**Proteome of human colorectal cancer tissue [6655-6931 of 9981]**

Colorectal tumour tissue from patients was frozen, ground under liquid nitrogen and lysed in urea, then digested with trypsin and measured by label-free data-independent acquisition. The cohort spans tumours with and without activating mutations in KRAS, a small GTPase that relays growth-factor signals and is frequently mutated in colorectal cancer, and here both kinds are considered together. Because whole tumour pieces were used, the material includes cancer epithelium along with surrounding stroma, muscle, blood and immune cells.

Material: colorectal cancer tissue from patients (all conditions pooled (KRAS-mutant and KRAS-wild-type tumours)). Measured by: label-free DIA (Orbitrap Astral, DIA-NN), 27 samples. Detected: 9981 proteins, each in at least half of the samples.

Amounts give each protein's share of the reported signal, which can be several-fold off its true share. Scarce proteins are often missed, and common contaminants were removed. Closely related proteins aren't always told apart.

Rank	Symbol	Protein	Amount (ppm)	Detected in
6655	RSBN1	Lysine-specific demethylase 9	7.5	27/27
6656	MCUB	Calcium uniporter regulatory subunit MCUb, mitochondrial	7.5	27/27
6657	KMT5B	Histone-lysine N-methyltransferase KMT5B	7.5	27/27
6658	RAVER2	Ribonucleoprotein PTB-binding 2	7.5	27/27
6659	ALG6	Dolichyl pyrophosphate Man9GlcNAc2 alpha-1,3-glucosyltransferase	7.5	27/27
6660	SRPX	Sushi repeat-containing protein SRPX	7.5	24/27
6661	WNT5A	Protein Wnt-5a	7.5	27/27
6662	KRTCAP3	Keratinocyte-associated protein 3	7.5	26/27
6663	ZFP91	E3 ubiquitin-protein ligase ZFP91	7.5	27/27
6664	PI4K2B	Phosphatidylinositol 4-kinase type 2-beta	7.4	27/27
6665	CCNT1	Cyclin-T1	7.4	27/27
6666	BTK	Tyrosine-protein kinase BTK	7.4	27/27
6667	TMOD2	Tropomodulin-2	7.4	27/27
6668	CD22	B-cell receptor CD22	7.4	19/27
6669	ARHGEF38	Rho guanine nucleotide exchange factor 38	7.4	27/27
6670	PIEZO1	Piezo-type mechanosensitive ion channel component 1	7.4	27/27
6671	ABCA8	ABC-type organic anion transporter ABCA8	7.4	27/27
6672	CPAMD8	C3 and PZP-like alpha-2-macroglobulin domain-containing protein 8	7.4	26/27
6673	SNX21	Sorting nexin-21	7.4	27/27
6674	GRHL2	Grainyhead-like protein 2 homolog	7.4	26/27
6675	RSRC1	Serine/Arginine-related protein 53	7.4	27/27
6676	DPP8	Dipeptidyl peptidase 8	7.4	27/27
6677	FOXO3	Forkhead box protein O3	7.4	27/27
6678	CDK13	Cyclin-dependent kinase 13	7.4	27/27
6679	TUT4	Terminal uridylyltransferase 4	7.4	26/27
6680	HDAC4	Histone deacetylase 4	7.4	27/27
6681	RNF220	E3 ubiquitin-protein ligase RNF220	7.4	27/27
6682	STEAP3	Metalloreductase STEAP3	7.4	27/27
6683	C2CD2	C2 domain-containing protein 2	7.4	27/27
6684	TAF12	Transcription initiation factor TFIID subunit 12	7.4	27/27
6685	RUFY3	Protein RUFY3	7.4	27/27
6686	CHP2	Calcineurin B homologous protein 2	7.4	21/27
6687	POLR1F	DNA-directed RNA polymerase I subunit RPA43	7.4	27/27
6688	SSNA1	Microtubule nucleation factor SSNA1	7.4	27/27
6689	RBSN	Rabenosyn-5	7.4	27/27
6690	EPDR1	Mammalian ependymin-related protein 1	7.4	27/27
6691	BRAF	Serine/threonine-protein kinase B-raf	7.4	27/27
6692	NTM	Neurotrimin	7.4	27/27
6693	CR1	Complement receptor type 1	7.4	27/27
6694	GNPTAB	N-acetylglucosamine-1-phosphotransferase subunits alpha/beta	7.4	27/27
6695	GLMN	Glomulin	7.4	27/27
6696	GPN2	GPN-loop GTPase 2	7.4	27/27
6697	CALCRL	Calcitonin gene-related peptide type 1 receptor	7.4	26/27
6698	VRK3	Serine/threonine-protein kinase VRK3	7.4	27/27
6699	MAPKAP1	Target of rapamycin complex 2 subunit MAPKAP1	7.4	27/27
6700	SNUPN	Snurportin-1	7.4	27/27
6701	ADGRG1	Adhesion G-protein coupled receptor G1	7.4	27/27
6702	AFG1L	AFG1-like ATPase	7.4	27/27
6703	KIF11	Kinesin-like protein KIF11	7.4	26/27
6704	LRRC8A	Volume-regulated anion channel subunit LRRC8A	7.4	27/27
6705	NOP53	Ribosome biogenesis protein NOP53	7.4	27/27
6706	ZC3H7A	Zinc finger CCCH domain-containing protein 7A	7.3	27/27
6707	PTPRCAP	Protein tyrosine phosphatase receptor type C-associated protein	7.3	27/27
6708	B4GAT1	Beta-1,4-glucuronyltransferase 1	7.3	27/27
6709	BRD1	Bromodomain-containing protein 1	7.3	27/27
6710	OBSL1	Obscurin-like protein 1	7.3	27/27
6711	FAM120B	Constitutive coactivator of peroxisome proliferator-activated receptor gamma	7.3	27/27
6712	LTV1	Protein LTV1 homolog	7.3	27/27
6713	PCSK6	Proprotein convertase subtilisin/kexin type 6	7.3	27/27
6714	AKAP11	A-kinase anchor protein 11	7.3	27/27
6715	DMXL2	DmX-like protein 2	7.3	27/27
6716	HAO1	2-Hydroxyacid oxidase 1	7.3	27/27
6717	DENND2D	DENN domain-containing protein 2D	7.3	26/27
6718	POLE4	DNA polymerase epsilon subunit 4	7.3	27/27
6719	MMTAG2	Multiple myeloma tumor-associated protein 2	7.3	27/27
6720	CD3G	T-cell surface glycoprotein CD3 gamma chain	7.3	25/27
6721	DDX31	ATP-dependent DNA helicase DDX31	7.3	27/27
6722	NOA1	Nitric oxide-associated protein 1	7.3	27/27
6723	BICDL2	BICD family-like cargo adapter 2	7.3	26/27
6724	CDC34	Ubiquitin-conjugating enzyme E2 R1	7.3	27/27
6725	TBC1D10C	Carabin	7.3	27/27
6726	PPM1L	Protein phosphatase 1L	7.3	27/27
6727	RNF130	E3 ubiquitin-protein ligase RNF130	7.3	24/27
6728	PARG	Poly(ADP-ribose) glycohydrolase	7.3	27/27
6729	AP5M1	AP-5 complex subunit mu-1	7.3	27/27
6730	TEFM	Transcription elongation factor, mitochondrial	7.3	27/27
6731	RAB11FIP5	Rab11 family-interacting protein 5	7.3	27/27
6732	MYT1	Myelin transcription factor 1	7.3	26/27
6733	MIS18BP1	Mis18-binding protein 1	7.3	23/27
6734	VGLL4	Transcription cofactor vestigial-like protein 4	7.3	27/27
6735	SERPINA5	Plasma serine protease inhibitor	7.3	27/27
6736	HAUS4	HAUS augmin-like complex subunit 4	7.3	27/27
6737	MST1R	Macrophage-stimulating protein receptor	7.2	27/27
6738	ARVCF	Splicing regulator ARVCF	7.2	27/27
6739	RNF2	E3 ubiquitin-protein ligase RING2	7.2	27/27
6740	MED29	Mediator of RNA polymerase II transcription subunit 29	7.2	27/27
6741	TVP23B	Golgi apparatus membrane protein TVP23 homolog B	7.2	27/27
6742	KDM2B	Lysine-specific demethylase 2B	7.2	27/27
6743	CNNM3	Metal transporter CNNM3	7.2	27/27
6744	FAM83G	Protein FAM83G	7.2	24/27
6745	MCF2L	Guanine nucleotide exchange factor DBS	7.2	27/27
6746	CPN1	Carboxypeptidase N catalytic chain	7.2	27/27
6747	A0A0G2JRQ6	Ig-like domain-containing protein	7.2	23/27
6748	PRORP	Mitochondrial ribonuclease P catalytic subunit	7.2	27/27
6749	PEX13	Peroxisomal membrane protein PEX13	7.2	26/27
6750	SHKBP1	SH3KBP1-binding protein 1	7.2	27/27
6751	FHIP1A	FHF complex subunit HOOK-interacting protein 1A	7.2	24/27
6752	CARD9	Caspase recruitment domain-containing protein 9	7.2	27/27
6753	CCDC14	Coiled-coil domain-containing protein 14	7.2	24/27
6754	PHF23	PHD finger protein 23	7.2	27/27
6755	RASAL2	RAS protein activator like 2	7.2	27/27
6756	APOL3	Apolipoprotein L3	7.2	27/27
6757	SIGLEC1	Sialoadhesin	7.2	27/27
6758	PCSK1N	ProSAAS	7.2	23/27
6759	CEBPA	CCAAT/enhancer-binding protein alpha	7.2	22/27
6760	TFEB	Transcription factor EB	7.2	27/27
6761	RNF13	E3 ubiquitin-protein ligase RNF13	7.2	27/27
6762	MSL1	Male-specific lethal 1 homolog	7.2	27/27
6763	TRMT1L	tRNA (guanine(27)-N(2))-dimethyltransferase	7.2	27/27
6764	GRB7	Growth factor receptor-bound protein 7	7.2	26/27
6765	CMTM6	CKLF-like MARVEL transmembrane domain-containing protein 6	7.2	27/27
6766	MAPK8	Mitogen-activated protein kinase 8	7.2	27/27
6767	CD2	T-cell surface antigen CD2	7.2	27/27
6768	USP28	Ubiquitin carboxyl-terminal hydrolase 28	7.2	27/27
6769	EPHA1	Ephrin type-A receptor 1	7.2	27/27
6770	SRPX2	Sushi repeat-containing protein SRPX2	7.2	27/27
6771	ANXA9	Annexin A9	7.2	26/27
6772	NUDT18	8-oxo-dGDP phosphatase NUDT18	7.2	27/27
6773	CETN3	Centrin-3	7.2	26/27
6774	DCP2	m7GpppN-mRNA hydrolase	7.2	27/27
6775	FER1L6	Fer-1-like protein 6	7.2	24/27
6776	LIPH	Lipase member H	7.2	26/27
6777	SI	Sucrase-isomaltase, intestinal	7.2	26/27
6778	ACY3	N-acyl-aromatic-L-amino acid amidohydrolase (carboxylate-forming)	7.2	26/27
6779	SDHAF3	Succinate dehydrogenase assembly factor 3, mitochondrial	7.2	27/27
6780	ACOX2	Peroxisomal acyl-coenzyme A oxidase 2	7.2	27/27
6781	UIMC1	BRCA1-A complex subunit RAP80	7.2	27/27
6782	SNRNP48	U11/U12 small nuclear ribonucleoprotein 48 kDa protein	7.1	26/27
6783	OGDHL	2-oxoglutarate dehydrogenase-like, mitochondrial	7.1	20/27
6784	MEST	Mesoderm-specific transcript homolog protein	7.1	27/27
6785	CLDN7	Claudin-7	7.1	27/27
6786	PFKFB3	6-phosphofructo-2-kinase/fructose-2,6-bisphosphatase 3	7.1	27/27
6787	GPN1	GPN-loop GTPase 1	7.1	27/27
6788	ACAN	Aggrecan core protein	7.1	27/27
6789	EAF1	ELL-associated factor 1	7.1	27/27
6790	C7orf25	UPF0415 protein C7orf25	7.1	27/27
6791	CTDSP1	Carboxy-terminal domain RNA polymerase II polypeptide A small phosphatase 1	7.1	27/27
6792	PIK3CB	Phosphatidylinositol 4,5-bisphosphate 3-kinase catalytic subunit beta isoform	7.1	27/27
6793	USP40	Ubiquitin carboxyl-terminal hydrolase 40	7.1	27/27
6794	APOF	Apolipoprotein F	7.1	27/27
6795	ZDHHC17	Palmitoyltransferase ZDHHC17	7.1	27/27
6796	SERINC1	Serine incorporator 1	7.1	27/27
6797	MRPL55	Large ribosomal subunit protein mL55	7.1	27/27
6798	L1RE1	LINE-1 retrotransposable element ORF1 protein	7.1	27/27
6799	TDRKH	Tudor and KH domain-containing protein	7.1	27/27
6800	NDUFA1	NADH dehydrogenase [ubiquinone] 1 alpha subcomplex subunit 1	7.1	27/27
6801	MORF4L1	Mortality factor 4-like protein 1	7.1	27/27
6802	TMEM131	Transmembrane protein 131	7.1	27/27
6803	NKAP	NF-kappa-B-activating protein	7.1	26/27
6804	KLHL9	Kelch-like protein 9	7.1	27/27
6805	FBXO4	F-box only protein 4	7.1	27/27
6806	CDH5	Cadherin-5	7.1	27/27
6807	KLHL42	Kelch-like protein 42	7.1	27/27
6808	EIF4ENIF1	Eukaryotic translation initiation factor 4E transporter	7.1	27/27
6809	CBX8	Chromobox protein homolog 8	7.1	27/27
6810	NANP	N-acylneuraminate-9-phosphatase	7.1	27/27
6811	CMIP	C-Maf-inducing protein	7.1	27/27
6812	METTL2B	tRNA N(3)-cytidine methyltransferase METTL2B	7.1	27/27
6813	CCDC186	Coiled-coil domain-containing protein 186	7.1	27/27
6814	FBXO3	F-box only protein 3	7.1	27/27
6815	DCAF11	DDB1- and CUL4-associated factor 11	7.1	27/27
6816	OXLD1	Oxidoreductase-like domain-containing protein 1	7	27/27
6817	CRPPA	D-ribitol-5-phosphate cytidylyltransferase	7	27/27
6818	TIMELESS	Protein timeless homolog	7	27/27
6819	ZNF404	Zinc finger protein 404	7	22/27
6820	MED28	Mediator of RNA polymerase II transcription subunit 28	7	27/27
6821	KIF13A	Kinesin-like protein KIF13A	7	27/27
6822	ARHGAP9	Rho GTPase-activating protein 9	7	27/27
6823	CASKIN2	Caskin-2	7	27/27
6824	ANKRD27	Ankyrin repeat domain-containing protein 27	7	27/27
6825	ZCRB1	Zinc finger CCHC-type and RNA-binding motif-containing protein 1	7	27/27
6826	ZHX2	Zinc fingers and homeoboxes protein 2	7	27/27
6827	SMG8	Nonsense-mediated mRNA decay factor SMG8	7	27/27
6828	THEM4	Acyl-coenzyme A thioesterase THEM4	7	27/27
6829	IQSEC1	IQ motif and SEC7 domain-containing protein 1	7	27/27
6830	GAP43	Neuromodulin	7	24/27
6831	TSEN15	tRNA-splicing endonuclease subunit Sen15	7	27/27
6832	DENND3	DENN domain-containing protein 3	7	27/27
6833	MTFR1	Mitochondrial fission regulator 1	7	26/27
6834	MED12	Mediator of RNA polymerase II transcription subunit 12	7	27/27
6835	LMBRD2	G-protein coupled receptor-associated protein LMBRD2	7	27/27
6836	CTU2	Cytoplasmic tRNA 2-thiolation protein 2	7	27/27
6837	TRABD2A	Metalloprotease TIKI1	7	25/27
6838	DIP2C	Disco-interacting protein 2 homolog C	7	27/27
6839	CCNL2	Cyclin-L2	7	27/27
6840	RGN	Regucalcin	7	25/27
6841	NOTCH2	Neurogenic locus notch homolog protein 2	7	27/27
6842	RASAL1	RasGAP-activating-like protein 1	7	27/27
6843	LIMD2	LIM domain-containing protein 2	7	27/27
6844	DYNC2I2	Cytoplasmic dynein 2 intermediate chain 2	7	22/27
6845	GTF2E1	General transcription factor IIE subunit 1	7	27/27
6846	GATA6	Transcription factor GATA-6	7	26/27
6847	IPO13	Importin-13	7	27/27
6848	ERI1	3'-5' exoribonuclease 1	6.9	27/27
6849	MED22	Mediator of RNA polymerase II transcription subunit 22	6.9	27/27
6850	LTN1	E3 ubiquitin-protein ligase listerin	6.9	27/27
6851	NUDT1	Oxidized purine nucleoside triphosphate hydrolase	6.9	27/27
6852	F3	Tissue factor	6.9	26/27
6853	LCK	Tyrosine-protein kinase Lck	6.9	27/27
6854	ZNF280C	Zinc finger protein 280C	6.9	27/27
6855	PPDPF	Pancreatic progenitor cell differentiation and proliferation factor	6.9	27/27
6856	MBD3	Methyl-CpG-binding domain protein 3	6.9	27/27
6857	ATAD2	ATPase family AAA domain-containing protein 2	6.9	27/27
6858	COL10A1	Collagen alpha-1(X) chain	6.9	27/27
6859	GLOD5	Glyoxalase domain-containing protein 5	6.9	25/27
6860	PHACTR2	Phosphatase and actin regulator 2	6.9	27/27
6861	MACO1	Macoilin	6.9	27/27
6862	LIN52	Protein lin-52 homolog	6.9	24/27
6863	C1orf122	Uncharacterized protein C1orf122	6.9	27/27
6864	BAZ2A	Bromodomain adjacent to zinc finger domain protein 2A	6.9	27/27
6865	SIK3	Serine/threonine-protein kinase SIK3	6.9	27/27
6866	INIP	SOSS complex subunit C	6.9	27/27
6867	MTTP	Microsomal triglyceride transfer protein large subunit	6.9	25/27
6868	ARL5B	ADP-ribosylation factor-like protein 5B	6.9	26/27
6869	STEAP1	STEAP1 protein	6.9	24/27
6870	GPAT3	Glycerol-3-phosphate acyltransferase 3	6.9	27/27
6871	RND3	Rho-related GTP-binding protein RhoE	6.9	27/27
6872	TANC1	Protein TANC1	6.9	27/27
6873	LIX1L	LIX1-like protein	6.9	27/27
6874	ZNHIT2	Zinc finger HIT domain-containing protein 2	6.9	27/27
6875	FCGR2B	Low affinity immunoglobulin gamma Fc region receptor II-b	6.9	27/27
6876	DUS2	tRNA-dihydrouridine(20) synthase [NAD(P)+]-like	6.9	27/27
6877	HTRA3	Serine protease HTRA3	6.9	27/27
6878	AP4M1	AP-4 complex subunit mu-1	6.9	27/27
6879	TNRC6B	Trinucleotide repeat-containing gene 6B protein	6.9	27/27
6880	DNAJC25	DnaJ homolog subfamily C member 25	6.9	27/27
6881	CCDC88C	Protein Daple	6.8	27/27
6882	NCOA6	Nuclear receptor coactivator 6	6.8	27/27
6883	PALS1	Protein PALS1	6.8	27/27
6884	GIMAP5	GTPase IMAP family member 5	6.8	27/27
6885	CHURC1	Protein Churchill	6.8	27/27
6886	FAM168A	Protein FAM168A	6.8	27/27
6887	NFIA	Nuclear factor 1 A-type	6.8	27/27
6888	TMEM160	Transmembrane protein 160	6.8	26/27
6889	POMP	Proteasome maturation protein	6.8	27/27
6890	CASP9	Caspase-9	6.8	27/27
6891	IRS1	Insulin receptor substrate 1	6.8	27/27
6892	ATP7A	Copper-transporting ATPase 1	6.8	27/27
6893	C2CD2L	Phospholipid transfer protein C2CD2L	6.8	27/27
6894	STK11IP	Serine/threonine-protein kinase 11-interacting protein	6.8	27/27
6895	ATG13	Autophagy-related protein 13	6.8	27/27
6896	IGHD	Immunoglobulin heavy constant delta	6.8	25/27
6897	TMEM120A	Transmembrane protein 120A	6.8	27/27
6898	ARID5B	AT-rich interactive domain-containing protein 5B	6.8	27/27
6899	LOX	Protein-lysine 6-oxidase	6.8	27/27
6900	BRD7	Bromodomain-containing protein 7	6.8	27/27
6901	CD3E	T-cell surface glycoprotein CD3 epsilon chain	6.8	26/27
6902	BCL9L	B-cell CLL/lymphoma 9-like protein	6.8	27/27
6903	PRNP	Major prion protein	6.8	27/27
6904	ZNF365	Protein ZNF365	6.8	26/27
6905	SAMD1	Sterile alpha motif domain-containing protein 1	6.8	27/27
6906	RCE1	CAAX prenyl protease 2	6.8	27/27
6907	PTP4A2	Protein tyrosine phosphatase type IVA 2	6.8	27/27
6908	SIGLEC7	Sialic acid-binding Ig-like lectin 7	6.8	27/27
6909	ANKRD50	Ankyrin repeat domain-containing protein 50	6.8	27/27
6910	RBP5	Retinol-binding protein 5	6.8	24/27
6911	DAXX	Death domain-associated protein 6	6.8	27/27
6912	ORC5	Origin recognition complex subunit 5	6.8	27/27
6913	DNAJC21	DnaJ homolog subfamily C member 21	6.8	27/27
6914	BORCS8	BLOC-1-related complex subunit 8	6.8	27/27
6915	PLEKHO1	Pleckstrin homology domain-containing family O member 1	6.8	27/27
6916	MAMDC2	MAM domain-containing protein 2	6.8	26/27
6917	LIN54	Protein lin-54 homolog	6.8	27/27
6918	EXD2	Exonuclease 3'-5' domain-containing protein 2	6.8	27/27
6919	CRYBG2	Beta/gamma crystallin domain-containing protein 2	6.8	26/27
6920	SRGAP2	SLIT-ROBO Rho GTPase-activating protein 2	6.8	27/27
6921	NSMCE2	E3 SUMO-protein ligase NSE2	6.7	27/27
6922	ZNF609	Zinc finger protein 609	6.7	26/27
6923	KLHL36	Kelch-like protein 36	6.7	27/27
6924	ABLIM2	Actin-binding LIM protein 2	6.7	27/27
6925	RPP14	Ribonuclease P protein subunit p14	6.7	27/27
6926	TRMT61B	tRNA (adenine(58)-N(1))-methyltransferase, mitochondrial	6.7	27/27
6927	PRRC2B	Protein PRRC2B	6.7	27/27
6928	DPH6	Diphthine--ammonia ligase	6.7	27/27
6929	TTC13	Tetratricopeptide repeat protein 13	6.7	27/27
6930	COX7A1	Cytochrome c oxidase subunit 7A1, mitochondrial	6.7	27/27
6931	ETNK1	Ethanolamine kinase 1	6.7	27/27